## Extracellular proteins in culture filtrate of the wheat tan spot fungus Pyrenophora tritici-repentis, isolate PtrM4 [1-170 of 340]

Pyrenophora tritici-repentis is a necrotrophic fungus that causes tan spot, a leaf-spotting disease of wheat. PtrM4 is an Australian race 1 isolate. Proteins were precipitated from the filtrate of three-week-old liquid cultures, separated by isoelectric focusing and identified by LC-MS/MS. Proteins a pathogen secretes into its surroundings, such as cell-wall-degrading enzymes and necrotrophic effectors, are the ones most likely to meet the host during infection.

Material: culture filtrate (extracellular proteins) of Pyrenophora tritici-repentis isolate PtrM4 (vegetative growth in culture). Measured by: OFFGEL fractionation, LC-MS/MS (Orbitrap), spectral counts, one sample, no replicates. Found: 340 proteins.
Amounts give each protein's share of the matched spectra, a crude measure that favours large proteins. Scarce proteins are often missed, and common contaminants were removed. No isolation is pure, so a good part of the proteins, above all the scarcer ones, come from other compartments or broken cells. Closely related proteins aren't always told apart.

rank	id	protein_name	share (%)
1	PTRT_06266	Pyrenophora tritici-repentis beta-hexosaminidase precursor (615 aa)	2.8
2	PTRT_04979	Pyrenophora tritici-repentis conserved hypothetical protein (178 aa)	2.7
3	PTRT_04889	Pyrenophora tritici-repentis host-selective toxin (115 aa)	2.6
4	PTRT_03640	Pyrenophora tritici-repentis carboxypeptidase S1 (589 aa)	2.3
5	PTRT_04245	Pyrenophora tritici-repentis 6-hydroxy-D-nicotine oxidase (559 aa)	2.1
6	PTRT_04248	Pyrenophora tritici-repentis isoamyl alcohol oxidase (453 aa)	2.1
7	PTRT_01775	Pyrenophora tritici-repentis catalase B precursor (708 aa)	1.9
8	PTRT_03444	Pyrenophora tritici-repentis exoglucanase-6A precursor (400 aa)	1.9
9	PTRT_11634	Pyrenophora tritici-repentis conserved hypothetical protein (204 aa)	1.8
10	PTRT_06890	Pyrenophora tritici-repentis hypothetical protein (215 aa)	1.7
11	PTRT_01078	Pyrenophora tritici-repentis conserved hypothetical protein (483 aa)	1.7
12	PTRT_03260	Pyrenophora tritici-repentis hypothetical protein (197 aa)	1.6
13	PTRT_10625	Pyrenophora tritici-repentis beta-xylosidase (Exo-beta-(1,4)-xylanase) (332 aa)	1.5
14	PTRT_02372	Pyrenophora tritici-repentis isochorismatase hydrolase (285 aa)	1.5
15	PTRT_10654	Pyrenophora tritici-repentis hypothetical protein (368 aa)	1.5
16	PTRT_09147	Pyrenophora tritici-repentis predicted protein (243 aa)	1.4
17	PTRT_05366	Pyrenophora tritici-repentis conserved hypothetical protein (524 aa)	1.3
18	PTRT_04250	Pyrenophora tritici-repentis hypothetical protein (170 aa)	1.2
19	PTRT_00286	Pyrenophora tritici-repentis endochitinase 1 precursor (454 aa)	1.2
20	PTRT_05885	Pyrenophora tritici-repentis conserved hypothetical protein (131 aa)	1.1
21	PTRT_04254	Pyrenophora tritici-repentis FAD binding domain containing protein (541 aa)	1.1
22	PTRT_00006	Pyrenophora tritici-repentis hypothetical protein (209 aa)	1
23	PTRT_10200	Pyrenophora tritici-repentis conserved hypothetical protein (514 aa)	1
24	PTRT_08421	Pyrenophora tritici-repentis exo-beta 1,3 glucanase (788 aa)	0.96
25	PTRT_08512	Pyrenophora tritici-repentis choline dehydrogenase (647 aa)	0.91
26	PTRT_09758	Pyrenophora tritici-repentis conserved hypothetical protein (287 aa)	0.89
27	PTRT_06785	Pyrenophora tritici-repentis leucine rich repeat protein (305 aa)	0.87
28	PTRT_08860	Pyrenophora tritici-repentis FAD binding domain containing protein (496 aa)	0.85
29	PTRT_04025	Pyrenophora tritici-repentis GPI-anchored cell wall beta-1,3-endoglucanase EglC (319 aa)	0.85
30	PTRT_07903	Pyrenophora tritici-repentis conserved hypothetical protein (309 aa)	0.81
31	PTRT_07828	Pyrenophora tritici-repentis peptidase (907 aa)	0.79
32	PTRT_09347	Pyrenophora tritici-repentis conserved hypothetical protein (356 aa)	0.77
33	PTRT_02097	Pyrenophora tritici-repentis major allergen Asp f 2 precursor (303 aa)	0.77
34	PTRT_04656	Pyrenophora tritici-repentis endo-1,4-beta-xylanase (423 aa)	0.76
35	PTRT_11169	Pyrenophora tritici-repentis FAD binding domain containing protein (620 aa)	0.76
36	PTRT_10528	Pyrenophora tritici-repentis conserved hypothetical protein (180 aa)	0.74
37	PTRT_03682	Pyrenophora tritici-repentis choline dehydrogenase (614 aa)	0.73
38	PTRT_02321	Pyrenophora tritici-repentis hypothetical protein (172 aa)	0.72
39	PTRT_09179	Pyrenophora tritici-repentis conserved hypothetical protein (575 aa)	0.71
40	PTRT_04739	Pyrenophora tritici-repentis conserved hypothetical protein (688 aa)	0.7
41	PTRT_06647	Pyrenophora tritici-repentis carboxypeptidase S1 (612 aa)	0.7
42	PTRT_06944	Pyrenophora tritici-repentis arabinofuranosidase/B-xylosidase precursor (502 aa)	0.69
43	PTRT_11379	Pyrenophora tritici-repentis conserved hypothetical protein (168 aa)	0.68
44	PTRT_06788	Pyrenophora tritici-repentis beta-xylosidase (757 aa)	0.68
45	PTRT_10789	Pyrenophora tritici-repentis heat-stable 19 kDa antigen precursor (137 aa)	0.65
46	PTRT_09709	Pyrenophora tritici-repentis L-ascorbate oxidase (507 aa)	0.64
47	PTRT_07068	Pyrenophora tritici-repentis tripeptidyl-peptidase 1 precursor (610 aa)	0.64
48	PTRT_01685	Pyrenophora tritici-repentis conserved hypothetical protein (361 aa)	0.6
49	PTRT_00082	Pyrenophora tritici-repentis mannosyl-oligosaccharide 1,2-alpha-mannosidase precursor (518 aa)	0.58
50	PTRT_08332	Pyrenophora tritici-repentis glucooligosaccharide oxidase (493 aa)	0.57
51	PTRT_06607	Pyrenophora tritici-repentis conserved hypothetical protein (311 aa)	0.56
52	PTRT_09700	Pyrenophora tritici-repentis para-nitrobenzyl esterase (576 aa)	0.55
53	PTRT_09414	Pyrenophora tritici-repentis beta-glucosidase 1 precursor (740 aa)	0.54
54	PTRT_04850	Pyrenophora tritici-repentis conserved hypothetical protein (163 aa)	0.54
55	PTRT_03084	Pyrenophora tritici-repentis conserved hypothetical protein (314 aa)	0.53
56	PTRT_11454	Pyrenophora tritici-repentis lactonase (400 aa)	0.53
57	PTRT_05758	Pyrenophora tritici-repentis conserved hypothetical protein (204 aa)	0.52
58	PTRT_07175	Pyrenophora tritici-repentis glyoxal oxidase (826 aa)	0.52
59	PTRT_12011	Pyrenophora tritici-repentis isoamyl alcohol oxidase (598 aa)	0.52
60	PTRT_08103	Pyrenophora tritici-repentis conserved hypothetical protein (482 aa)	0.51
61	PTRT_04396	Pyrenophora tritici-repentis GPI-anchored cell wall organization protein Ecm33 (393 aa)	0.51
62	PTRT_03714	Pyrenophora tritici-repentis beta-1,3-exoglucanase (858 aa)	0.49
63	PTRT_11212	Pyrenophora tritici-repentis pectinesterase precursor (376 aa)	0.49
64	PTRT_02639	Pyrenophora tritici-repentis conserved hypothetical protein (207 aa)	0.48
65	PTRT_04015	Pyrenophora tritici-repentis conserved hypothetical protein (511 aa)	0.48
66	PTRT_02693	Pyrenophora tritici-repentis hypothetical protein (121 aa)	0.48
67	PTRT_06937	Pyrenophora tritici-repentis predicted protein (1434 aa)	0.48
68	PTRT_08089	Pyrenophora tritici-repentis conserved hypothetical protein (214 aa)	0.46
69	PTRT_10860	Pyrenophora tritici-repentis exo-beta-D-glucosaminidase (884 aa)	0.45
70	PTRT_11218	Pyrenophora tritici-repentis polygalacturonase precursor (391 aa)	0.45
71	PTRT_01483	Pyrenophora tritici-repentis acetylcholinesterase precursor (691 aa)	0.45
72	PTRT_10683	Pyrenophora tritici-repentis conserved hypothetical protein (563 aa)	0.44
73	PTRT_01367	Pyrenophora tritici-repentis acetylcholinesterase precursor (609 aa)	0.43
74	PTRT_10761	Pyrenophora tritici-repentis conserved hypothetical protein (544 aa)	0.43
75	PTRT_00900	Pyrenophora tritici-repentis glucan 1,3-beta-glucosidase precursor (306 aa)	0.43
76	PTRT_00711	Pyrenophora tritici-repentis laccase-1 precursor (600 aa)	0.43
77	PTRT_02367	Pyrenophora tritici-repentis alpha-glucosidase precursor (906 aa)	0.43
78	PTRT_10924	Pyrenophora tritici-repentis endo-beta-1,6-galactanase (481 aa)	0.43
79	PTRT_06939	Pyrenophora tritici-repentis choline dehydrogenase (608 aa)	0.41
80	PTRT_09446	Pyrenophora tritici-repentis cellobiose dehydrogenase (864 aa)	0.41
81	PTRT_09194	Pyrenophora tritici-repentis GPI-anchored cell wall beta-1,3-endoglucanase EglC (411 aa)	0.41
82	PTRT_06364	Pyrenophora tritici-repentis sucrose-6-phosphate hydrolase (639 aa)	0.4
83	PTRT_11094	Pyrenophora tritici-repentis aspergillopepsin A precursor (428 aa)	0.4
84	PTRT_08331	Pyrenophora tritici-repentis 6-phosphogluconolactonase (390 aa)	0.39
85	PTRT_00406	Pyrenophora tritici-repentis phosphorylcholine phosphatase (358 aa)	0.39
86	PTRT_04120	Pyrenophora tritici-repentis conserved hypothetical protein (794 aa)	0.38
87	PTRT_08489	Pyrenophora tritici-repentis chitin binding protein (511 aa)	0.38
88	PTRT_04213	Pyrenophora tritici-repentis conserved hypothetical protein (171 aa)	0.36
89	PTRT_06749	Pyrenophora tritici-repentis choline dehydrogenase, mitochondrial precursor (604 aa)	0.35
90	PTRT_00366	Pyrenophora tritici-repentis conserved hypothetical protein (462 aa)	0.34
91	PTRT_04558	Pyrenophora tritici-repentis FAD binding domain containing protein (510 aa)	0.34
92	PTRT_00224	Pyrenophora tritici-repentis beta-glucosidase 2 precursor (720 aa)	0.34
93	PTRT_06665	Pyrenophora tritici-repentis glutamyl-tRNA(Gln) amidotransferase subunit A (548 aa)	0.33
94	PTRT_02864	Pyrenophora tritici-repentis gamma-glutamyltranspeptidase 1 precursor (575 aa)	0.33
95	PTRT_11442	Pyrenophora tritici-repentis extracellular cell wall glucanase Crf1/allergen Asp F9 (438 aa)	0.32
96	PTRT_05379	Pyrenophora tritici-repentis expression library immunization antigen 1 (219 aa)	0.32
97	PTRT_02260	Pyrenophora tritici-repentis hypothetical protein (407 aa)	0.32
98	PTRT_00907	Pyrenophora tritici-repentis CIA30 family protein (254 aa)	0.3
99	PTRT_04261	Pyrenophora tritici-repentis copper radical oxidase (924 aa)	0.29
100	PTRT_07350	Pyrenophora tritici-repentis 3-carboxymuconate cyclase (384 aa)	0.27
101	PTRT_06505	Pyrenophora tritici-repentis predicted protein (295 aa)	0.27
102	PTRT_00611	Pyrenophora tritici-repentis Poly(3-hydroxybutyrate) depolymerase (318 aa)	0.26
103	PTRT_06836	Pyrenophora tritici-repentis amidase family protein (679 aa)	0.26
104	PTRT_06178	Pyrenophora tritici-repentis conserved hypothetical protein (212 aa)	0.26
105	PTRT_08382	Pyrenophora tritici-repentis aldose 1-epimerase (382 aa)	0.25
106	PTRT_00647	Pyrenophora tritici-repentis peptidase (895 aa)	0.25
107	PTRT_00929	Pyrenophora tritici-repentis GPI anchored CFEM domain containing protein (202 aa)	0.24
108	PTRT_01474	Pyrenophora tritici-repentis conserved hypothetical protein (213 aa)	0.24
109	PTRT_00289	Pyrenophora tritici-repentis carboxypeptidase cpdS precursor (549 aa)	0.23
110	PTRT_00787	Pyrenophora tritici-repentis cytosolic Cu/Zn superoxide dismutase (246 aa)	0.22
111	PTRT_05143	Pyrenophora tritici-repentis endoglucanase 1 (494 aa)	0.22
112	PTRT_03845	Pyrenophora tritici-repentis choline dehydrogenase, mitochondrial precursor (661 aa)	0.22
113	PTRT_07362	Pyrenophora tritici-repentis repressible acid phosphatase (442 aa)	0.22
114	PTRT_10207	Pyrenophora tritici-repentis endo-1,4-beta-xylanase B precursor (222 aa)	0.21
115	PTRT_10163	Pyrenophora tritici-repentis conserved hypothetical protein (294 aa)	0.21
116	PTRT_01459	Pyrenophora tritici-repentis aldose 1-epimerase (393 aa)	0.21
117	PTRT_04670	Pyrenophora tritici-repentis alpha-glucosidase precursor (1055 aa)	0.2
118	PTRT_00540	Pyrenophora tritici-repentis acetylesterase (259 aa)	0.2
119	PTRT_08266	Pyrenophora tritici-repentis hypothetical protein (167 aa)	0.2
120	PTRT_00631	Pyrenophora tritici-repentis hypothetical protein (118 aa)	0.19
121	PTRT_02232	Pyrenophora tritici-repentis hypothetical protein (292 aa)	0.19
122	PTRT_00120	Pyrenophora tritici-repentis conserved hypothetical protein (568 aa)	0.19
123	PTRT_04328	Pyrenophora tritici-repentis conserved hypothetical protein (324 aa)	0.19
124	PTRT_06962	Pyrenophora tritici-repentis endochitinase 1 precursor (428 aa)	0.19
125	PTRT_08137	Pyrenophora tritici-repentis hypothetical protein (148 aa)	0.18
126	PTRT_10980	Pyrenophora tritici-repentis WSC domain containing protein (492 aa)	0.18
127	PTRT_07822	Pyrenophora tritici-repentis alpha-L-arabinofuranosidase precursor (356 aa)	0.18
128	PTRT_10925	Pyrenophora tritici-repentis invertase precursor (582 aa)	0.18
129	PTRT_02796	Pyrenophora tritici-repentis conserved hypothetical protein (213 aa)	0.17
130	PTRT_09764	Pyrenophora tritici-repentis glycosyl hydrolase (768 aa)	0.17
131	PTRT_07722	Pyrenophora tritici-repentis HET domain containing protein (638 aa)	0.17
132	PTRT_01241	Pyrenophora tritici-repentis hypothetical protein (398 aa)	0.17
133	PTRT_03540	Pyrenophora tritici-repentis conserved hypothetical protein (153 aa)	0.17
134	PTRT_04106	Pyrenophora tritici-repentis peptide-N4-(N-acetyl-beta-glucosaminyl)asparagine amidase A (853 aa)	0.17
135	PTRT_00812	Pyrenophora tritici-repentis 6-hydroxy-D-nicotine oxidase (479 aa)	0.17
136	PTRT_03160	Pyrenophora tritici-repentis dipeptidyl-peptidase 5 precursor (731 aa)	0.17
137	PTRT_06603	Pyrenophora tritici-repentis hypothetical protein (364 aa)	0.17
138	PTRT_09454	Pyrenophora tritici-repentis conserved hypothetical protein (180 aa)	0.17
139	PTRT_10073	Pyrenophora tritici-repentis beta-glucosidase (664 aa)	0.17
140	PTRT_00288	Pyrenophora tritici-repentis tripeptidyl-peptidase 1 precursor (582 aa)	0.16
141	PTRT_03887	Pyrenophora tritici-repentis tripeptidyl-peptidase 1 precursor (597 aa)	0.16
142	PTRT_10668	Pyrenophora tritici-repentis hypothetical protein (133 aa)	0.16
143	PTRT_05309	Pyrenophora tritici-repentis para-nitrobenzyl esterase (584 aa)	0.16
144	PTRT_09352	Pyrenophora tritici-repentis hypothetical protein (162 aa)	0.16
145	PTRT_10111	Pyrenophora tritici-repentis hypothetical protein (126 aa)	0.16
146	PTRT_10490	Pyrenophora tritici-repentis aspergillopepsin A precursor (403 aa)	0.16
147	PTRT_06324	Pyrenophora tritici-repentis acetylcholinesterase precursor (579 aa)	0.16
148	PTRT_03069	Pyrenophora tritici-repentis conserved hypothetical protein (154 aa)	0.15
149	PTRT_01484	Pyrenophora tritici-repentis lysophospholipase 3 precursor (576 aa)	0.15
150	PTRT_11301	Pyrenophora tritici-repentis GDSL lipase/acylhydrolase family protein (357 aa)	0.15
151	PTRT_11481	Pyrenophora tritici-repentis beta-hexosaminidase beta chain precursor (536 aa)	0.15
152	PTRT_01888	Pyrenophora tritici-repentis conserved hypothetical protein (499 aa)	0.14
153	PTRT_03637	Pyrenophora tritici-repentis candidapepsin-4 precursor (481 aa)	0.14
154	PTRT_07466	Pyrenophora tritici-repentis hypothetical protein (158 aa)	0.14
155	PTRT_02410	Pyrenophora tritici-repentis carboxypeptidase S1 (581 aa)	0.14
156	PTRT_09750	Pyrenophora tritici-repentis choline dehydrogenase (633 aa)	0.14
157	PTRT_03061	Pyrenophora tritici-repentis chitin binding protein (495 aa)	0.14
158	PTRT_06313	Pyrenophora tritici-repentis 1,3-beta-glucanosyltransferase gel4 precursor (536 aa)	0.13
159	PTRT_07043	Pyrenophora tritici-repentis beta-glucosidase 2 precursor (870 aa)	0.13
160	PTRT_01936	Pyrenophora tritici-repentis conserved hypothetical protein (602 aa)	0.13
161	PTRT_03171	Pyrenophora tritici-repentis conserved hypothetical protein (179 aa)	0.12
162	PTRT_11019	Pyrenophora tritici-repentis ABC-type amino acid transporter (289 aa)	0.12
163	PTRT_10162	Pyrenophora tritici-repentis cellobiose dehydrogenase (480 aa)	0.12
164	PTRT_08196	Pyrenophora tritici-repentis rhamnogalacturonan acetylesterase precursor (269 aa)	0.12
165	PTRT_07433	Pyrenophora tritici-repentis Cip1 (226 aa)	0.12
166	PTRT_06408	Pyrenophora tritici-repentis ribonuclease M (408 aa)	0.12
167	PTRT_11367	Pyrenophora tritici-repentis FAD binding domain containing protein (533 aa)	0.12
168	PTRT_05219	Pyrenophora tritici-repentis para-nitrobenzyl esterase (530 aa)	0.11
169	PTRT_01272	Pyrenophora tritici-repentis lipase 1 precursor (562 aa)	0.11
170	PTRT_08966	Pyrenophora tritici-repentis aspergillopepsin A precursor (380 aa)	0.11

Plant and fungal cell-wall-degrading enzymes are prominent, including beta-hexosaminidase, exoglucanase, beta-xylosidases, endo-1,4-beta-xylanase and endochitinase, along with several FAD-dependent oxidases and many small hypothetical proteins. A host-selective toxin is among the most abundant entries, as expected for a race 1 isolate. Values are each protein's share of the sample's spectra, not absolute amounts. Identifications were matched to the gene models of a different reference isolate, so proteins unique to PtrM4 may be missed, and a few intracellular enzymes such as transaldolase could come from lysed hyphae in the aged culture.